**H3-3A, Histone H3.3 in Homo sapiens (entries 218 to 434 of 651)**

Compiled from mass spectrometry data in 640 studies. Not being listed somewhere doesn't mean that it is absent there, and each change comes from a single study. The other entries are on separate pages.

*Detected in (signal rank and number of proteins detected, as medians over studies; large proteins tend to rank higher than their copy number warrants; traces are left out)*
  iPSC-derived retinal pigment epithelium  rank 550 of 7600 (1 study)
  SK-N-BE(2) cells (Homo sapiens with Human alphaherpesvirus 3)  rank 490 of 5600 (1 study)
  PC-3 cells  rank 470 of 5200 (4 studies, 5 to 1800)
  SCC-25 cells  rank 380 of 3300 (1 study)
  RPE1 cells  rank 370 of 3000 (5 studies, 120 to 510)
  pancreatic stellate cells  rank 240 of 1300 (1 study)
  glomeruli  rank 300 of 1900 (3 studies, 49 to 300)
  SKM-1 cells  rank 540 of 6000 (1 study)
  hippocampus  rank 490 of 4700 (2 studies, 150 to 840)
  NT2-D1 cells  rank 500 of 4800 (1 study)
  MM6 cells  rank 560 of 5900 (1 study)
  colon  rank 420 of 3400 (4 studies, 5 to 1300)
  articular cartilage middle zone  rank 76 of 110 (1 study)
  Caki-1 cells  rank 310 of 1700 (2 studies, 56 to 560)
  GP2d cells  rank 600 of 6200 (1 study)
  EOL-1 cells  rank 580 of 5900 (1 study)
  dermis  rank 220 of 810 (1 study)
  right atrium  rank 560 of 5200 (2 studies, 240 to 890)
  occipital cortex  rank 490 of 3800 (1 study)
  PLB-985 cells  rank 640 of 5900 (1 study)
  NB4 cells  rank 660 of 6000 (1 study)
  uterine fluid  rank 430 of 2400 (1 study)
  liver  rank 610 of 4800 (12 studies, middle half 100 to 890)
  uterosacral ligament  rank 270 of 870 (1 study)
  KG-1 cells  rank 720 of 6000 (1 study)
  placental villi (Homo sapiens with Zika virus)  rank 530 of 3200 (1 study)
  A549 cells  rank 740 of 6300 (10 studies, middle half 230 to 2300)
  AGS cells  rank 680 of 5200 (2 studies, 580 to 780)
  differentiated neural progenitor cells  rank 730 of 5900 (1 study)
  cartilage  rank 240 of 620 (1 study)
  NCI-H1650 cells  rank 550 of 3300 (1 study)
  premotor cortex  rank 580 of 3700 (1 study)
  semen  rank 270 of 780 (1 study)
  SW620 cells  rank 830 of 7200 (2 studies, 3 to 1700)
  Mono-Mac-6 cells  rank 760 of 6000 (1 study)
  nucleus pulposus  rank 280 of 830 (1 study)
  Jurkat cells  rank 820 of 6800 (7 studies, 7 to 5800)
  KG-1a cells  rank 770 of 6000 (1 study)
  OV231 cells  rank 850 of 7200 (1 study)
  KGN cells  rank 660 of 4200 (2 studies, 35 to 1300)
  Caco-2 cells  rank 810 of 6300 (2 studies, 8 to 1600)
  OCI-AML2 cells  rank 820 of 6100 (1 study)
  temporal lobe  rank 640 of 3800 (1 study)
  293T cells  rank 780 of 5400 (2 studies, 18 to 1500)
  neural retina  rank 300 of 810 (1 study)
  MIA PaCa-2 cells  rank 770 of 5100 (5 studies, 160 to 3800)
  WI-38 cells  rank 550 of 2500 (1 study)
  iPSC-derived neurons  rank 810 of 5400 (2 studies, 73 to 1500)
  A431 cells  rank 980 of 7900 (3 studies, 350 to 3700)
  frontal cortex  rank 680 of 3700 (3 studies, 160 to 1500)
  CA1 region of hippocampus  rank 840 of 5300 (1 study)
  hESC-derived organoids  rank 1000 of 7200 (1 study)
  placenta  rank 540 of 2000 (2 studies, 240 to 830)
  RKO cells  rank 890 of 5300 (4 studies, 17 to 4100)
  PL-21 cells  rank 930 of 5700 (1 study)
  HEL92.1.7 cells  rank 940 of 5800 (1 study)
  SD-1 cells  rank 950 of 5700 (1 study)
  MOLM-13 cells  rank 960 of 5800 (3 studies, 4 to 3500)
  Ewing sarcoma xenograft tumors (Homo sapiens with Mus musculus)  rank 950 of 5600 (1 study)
  gastric tumor tissue immune cells  rank 520 of 1600 (1 study)
  umbilical vein endothelial cells  rank 840 of 4100 (4 studies, 5 to 2000)
  cartilage chondrocytes  rank 730 of 3100 (1 study)
  MV4-11 cells  rank 1100 of 6700 (3 studies, 340 to 5900)
  outer annulus fibrosus  rank 520 of 1500 (1 study)
  glioblastoma cells  rank 830 of 3600 (5 studies, 13 to 5500)
  SK-N-SH cells (Homo sapiens with Severe acute respiratory syndrome coronavirus 2)  rank 950 of 4600 (1 study)
  placental villi  rank 800 of 3200 (1 study)
  OVCAR-8 cells  rank 1100 of 6000 (3 studies, 16 to 3100)
  menstrual blood-derived mesenchymal stem cells  rank 530 of 1300 (1 study)
  THP-1 macrophages  rank 950 of 3900 (4 studies, 180 to 1800)
  kidney tubulointerstitium  rank 1200 of 6800 (1 study)
  OCI-AML5 cells  rank 1200 of 5900 (1 study)
  aortic valve  rank 960 of 3800 (1 study)
  MCF7-TR cells  rank 560 of 1300 (1 study)
  Panc-1 cells  rank 1100 of 5300 (5 studies, 15 to 1600)
  Calu-3 cells  rank 1400 of 7400 (1 study)
  skeletal muscle  rank 710 of 2000 (6 studies, 96 to 1200)
  A549 cells (Homo sapiens with Simian adenovirus Y25 with Severe acute respiratory syndrome coronavirus 2)  rank 1300 of 6400 (1 study)
  vitreous humor  rank 370 of 540 (1 study)
  monocytes  rank 950 of 3400 (2 studies, 660 to 1200)
  entorhinal cortex  rank 1200 of 4800 (1 study)
  786-O cells  rank 670 of 1600 (1 study)
  mammary epithelial and breast cancer cell lines  rank 1100 of 4300 (1 study)
  293T cells (Homo sapiens with Severe acute respiratory syndrome coronavirus 2)  rank 1500 of 7600 (1 study)
  sonicate fluid  rank 730 of 1900 (2 studies, 160 to 1300)
  skeletal muscle fibers  rank 690 of 1700 (2 studies, 520 to 860)
  mitral valve  rank 920 of 3000 (1 study)
  brainstem organoids  rank 950 of 3000 (1 study)
  SIG-M5 cells  rank 1300 of 5800 (1 study)
  T-ALL cells  rank 1200 of 4800 (2 studies)
  colorectal cancer organoids  rank 1400 of 6300 (2 studies, 6 to 2800)
  Kasumi-1 cells  rank 1300 of 5000 (2 studies, 750 to 1800)
  MOLT-4 cells  rank 1300 of 5600 (2 studies, 260 to 2400)
  medulloblastoma  rank 1600 of 7700 (2 studies, 1000 to 2100)
  A673 cells  rank 1400 of 5900 (2 studies, 580 to 2200)
  trophectoderm-like cells  rank 1700 of 8600 (1 study)
  oral squamous cell carcinoma tissue  rank 770 of 1700 (1 study)
  brown adipocytes  rank 1000 of 3100 (1 study)
  blood neutrophils  rank 1200 of 4300 (4 studies, 480 to 3300)
  synovial membrane  rank 1600 of 7000 (1 study)
  exocrine pancreas  rank 1500 of 5800 (2 studies, 5 to 3000)
  keratinocytes  rank 1300 of 4000 (2 studies, 12 to 2500)
  AMO-1 cells  rank 1400 of 5300 (1 study)
  retinal pigment epithelium  rank 1700 of 7100 (1 study)
  ovarian carcinoma  rank 1300 of 4400 (1 study)
  UT-7 cells  rank 1600 of 5900 (1 study)
  cerebrospinal fluid  rank 680 of 1100 (3 studies, 160 to 1100)
  oocytes  rank 910 of 1900 (1 study)
  carotid artery  rank 970 of 2200 (1 study)
  H460 cells  rank 1200 of 3000 (1 study)
  Caco-2 cells (Homo sapiens with Severe acute respiratory syndrome coronavirus 2)  rank 1500 of 5200 (3 studies, 240 to 3400)
  U-937 cells  rank 1600 of 6100 (4 studies, 11 to 3700)
  Huh7 cells (Homo sapiens with Severe acute respiratory syndrome coronavirus 2)  rank 1800 of 7600 (1 study)
  N/TERT keratinocytes  rank 1500 of 4700 (1 study)
  iPSC-derived astrocytes  rank 1700 of 6100 (2 studies, 25 to 3300)
  Huh7 cells  rank 1900 of 7600 (3 studies, 3 to 2000)
  chorionic villi  rank 830 of 1500 (1 study)
  HMC3 cells  rank 2000 of 8200 (1 study)
  perirhinal cortex  rank 1500 of 4900 (1 study)
  H1975 cells  rank 1200 of 3000 (1 study)
  SiHa cells  rank 830 of 1400 (1 study)
  CD4+CCR6+ T cells  rank 1500 of 5000 (1 study)
  OV81.2 cells  rank 1900 of 7200 (1 study)
  LN-229 cells  rank 1200 of 2900 (1 study)
  SET-2 cells  rank 1800 of 5900 (1 study)
  OPM-2 cells  rank 2100 of 8100 (1 study)
  ovarian tumor  rank 1900 of 6800 (2 studies, 41 to 3800)
  Calu-3 cells (Homo sapiens with Severe acute respiratory syndrome coronavirus 2)  rank 2000 of 7400 (3 studies, 140 to 4500)
  gastric cancer cell lines  rank 2000 of 7500 (1 study)
  DLD-1 cells  rank 2100 of 7800 (4 studies, 11 to 5600)
  medulloblastoma tumor  rank 2200 of 8300 (1 study)
  low-grade serous ovarian carcinoma cell lines  rank 1800 of 5500 (1 study)
  mesangial cells  rank 2000 of 6800 (1 study)
  proximal tubular epithelial cells  rank 2000 of 6400 (1 study)
  SK-MEL-28 cells  rank 1400 of 3100 (1 study)
  iPSC-derived cardioids  rank 1800 of 4600 (1 study)
  carotid atherosclerotic plaque  rank 1500 of 3000 (2 studies, 1000 to 1900)
  iPSC-derived podocytes  rank 1600 of 3400 (1 study)
  H226 cells  rank 1600 of 3100 (1 study)
  HepaRG cells  rank 1300 of 2200 (1 study)
  craniopharyngioma  rank 2100 of 5300 (1 study)
  SU-DIPGXIII cells  rank 1500 of 2600 (1 study)
  WM-266-4 cells  rank 1400 of 2500 (1 study)
  DKFZ-BT40 cells  rank 2200 of 5600 (1 study)
  C3A cells  rank 1700 of 3400 (1 study)
  acute myeloid leukemia cells  rank 1900 of 4300 (1 study)
  LP-1 cells  rank 2600 of 8100 (1 study)
  colorectal tumor  rank 2000 of 4400 (2 studies, 15 to 3900)
  PSN1 cells  rank 2800 of 8900 (1 study)
  esophagus  rank 1400 of 2100 (3 studies, 97 to 4000)
  pancreatic neuroendocrine neoplasm  rank 2500 of 7000 (1 study)
  iris  rank 1600 of 2800 (1 study)
  testis  rank 2300 of 5700 (1 study)
  OVCAR-3 cells  rank 2900 of 8700 (2 studies, 780 to 4900)
  H9 embryonic stem cells  rank 2100 of 4600 (1 study)
  HUVEC  rank 2300 of 5500 (2 studies, 530 to 4000)
  astrocytes (Homo sapiens with Human immunodeficiency virus 1 with Severe acute respiratory syndrome coronavirus 2)  rank 2300 of 5600 (1 study)
  OKF6/TERT1 cells  rank 2000 of 4100 (1 study)
  NBL-S cells  rank 2000 of 3900 (1 study)
  BE(2)-C cells  rank 1900 of 3500 (1 study)
  Purkinje cells  rank 1900 of 3400 (1 study)
  temporal artery  rank 2100 of 4200 (1 study)
  iPSC-derived neuronal cells  rank 2900 of 7600 (1 study)
  LS180 cells  rank 3500 of 11000 (1 study)
  astrocytes (Homo sapiens with Severe acute respiratory syndrome coronavirus 2)  rank 2500 of 5600 (1 study)
  KBM-7 cells  rank 3000 of 7500 (1 study)
  MDA-MB-468 cells  rank 3300 of 8800 (2 studies, 2500 to 4000)
  embryonic stem cells  rank 2800 of 6200 (2 studies, 1800 to 3800)
  occipital artery  rank 2300 of 4200 (1 study)
  dermal lymphatic endothelial cells  rank 2500 of 4600 (1 study)
  astrocytes  rank 2700 of 5600 (1 study)
  metastatic pancreatic ductal adenocarcinoma tumor  rank 3000 of 7000 (1 study)
  luminal progenitor cells  rank 2800 of 5800 (1 study)
  pericytes (Homo sapiens with Human immunodeficiency virus 1 with Severe acute respiratory syndrome coronavirus 2)  rank 3000 of 6500 (1 study)
  HT-1080 cells  rank 3000 of 6400 (2 studies, 220 to 5800)
  K029A cells  rank 3000 of 6300 (1 study)
  tumor  rank 3000 of 6200 (1 study)
  DKFZ-BT66 cells  rank 2900 of 5700 (1 study)
  trophoblast stem cells  rank 2500 of 4400 (1 study)
  iPSC-derived neural cells  rank 3500 of 8300 (1 study)
  N/TERT-1 keratinocytes  rank 3200 of 6900 (1 study)
  fibroblasts  rank 3200 of 6800 (3 studies, 2400 to 4500)
  A549 cells (Homo sapiens with Human adenovirus C serotype 5)  rank 2900 of 5600 (1 study)
  HT-29 cells  rank 3400 of 7500 (5 studies, 6 to 6600)
  spleen  rank 2200 of 3200 (1 study)
  iPS cells  rank 3300 of 7100 (2 studies, 120 to 6600)
  QH cells  rank 2400 of 3500 (1 study)
  pericytes  rank 3200 of 6500 (1 study)
  aortic endothelial cells  rank 2400 of 3700 (1 study)
  ovarian clear cell carcinoma cells  rank 3200 of 6100 (1 study)
  pericytes (Homo sapiens with Severe acute respiratory syndrome coronavirus 2)  rank 3300 of 6500 (1 study)
  HPNE cells  rank 2800 of 4900 (1 study)
  embryoid bodies  rank 3500 of 7200 (1 study)
  naive pluripotent stem cells  rank 2700 of 4300 (1 study)
  TEX cells  rank 3500 of 6800 (1 study)
  MCF7 and T47D cells  rank 3600 of 7400 (1 study)
  U1 cells (Homo sapiens with Human immunodeficiency virus 1)  rank 3400 of 6400 (1 study)
  midbrain organoids  rank 3400 of 6300 (1 study)
  fibroblasts (Homo sapiens with Human betaherpesvirus 5)  rank 3600 of 6900 (1 study)
  cervical squamous cell carcinoma cells  rank 3400 of 6300 (1 study)
  PEO1 cells  rank 3500 of 6300 (1 study)
  BT-20 cells  rank 4000 of 8100 (1 study)
  cancer cell lines  rank 3700 of 6600 (1 study)
  OE33 cells  rank 3100 of 4600 (2 studies, 2500 to 3600)
  1BR3-hTERT cells  rank 4000 of 7400 (1 study)
  kidney tubules  rank 3400 of 5000 (1 study)
  A549 cells (Homo sapiens with Severe acute respiratory syndrome coronavirus 2)  rank 3700 of 6000 (2 studies, 2900 to 4500)
  BT-474 cells  rank 4300 of 8000 (2 studies, 4100 to 4500)
  LNCaP AI cells  rank 4000 of 6700 (1 study)
  A2780 cells  rank 4300 of 7600 (2 studies)
  GSC456 glioblastoma stem cells  rank 4200 of 7000 (1 study)
  ARPE-19 cells  rank 4500 of 8300 (1 study)
  tumor pericytes  rank 3800 of 5600 (1 study)
  hTERT RPE-1 cells  rank 4400 of 7100 (1 study)
  kidney tubular epithelial cells  rank 5000 of 9200 (1 study)
  A549-hACE2 cells (Homo sapiens with Severe acute respiratory syndrome coronavirus 2)  rank 4300 of 6700 (1 study)
  MEL202 R625G-DEG cells  rank 4600 of 7900 (1 study)